## Heat shock protein 90-2 (LOC100272368), Zea mays [A0A1D6I6T8]

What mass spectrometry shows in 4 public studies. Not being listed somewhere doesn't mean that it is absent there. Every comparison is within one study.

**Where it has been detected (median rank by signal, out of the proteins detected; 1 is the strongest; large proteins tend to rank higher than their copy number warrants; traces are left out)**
embryo	rank 140 of 1700 (1 study)
root	rank 330 of 1000 (3 studies, 110 to 1300)
leaf	rank 400 of 1400 (2 studies)
callus	rank 670 of 1400 (1 study)

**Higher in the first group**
leaves of popcorn maize seedlings of the osmotic-tolerant inbred line 1824-2; PEG osmotic stress vs control in tolerant line: 1.6x (n=3)
leaves of popcorn maize seedlings of the osmotic-sensitive inbred line 1877-3; PEG osmotic stress vs control in sensitive line: 2.1x (n=3)

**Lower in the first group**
callus induced in culture from immature zygotic embryos of maize Tuxpeño VS-535 vs immature zygotic embryos of maize Tuxpeño VS-535; callus induced from immature embryo (one month) vs immature embryo: 4.2x (n=3)
callus induced in culture from mature zygotic embryos of maize Tuxpeño VS-535 vs mature zygotic embryos of maize Tuxpeño VS-535; callus induced from mature embryo (one month) vs mature embryo: 3x (n=3)
mature zygotic embryos of maize Tuxpeño VS-535 vs immature zygotic embryos of maize Tuxpeño VS-535; mature embryo vs immature embryo: 1.6x (n=3)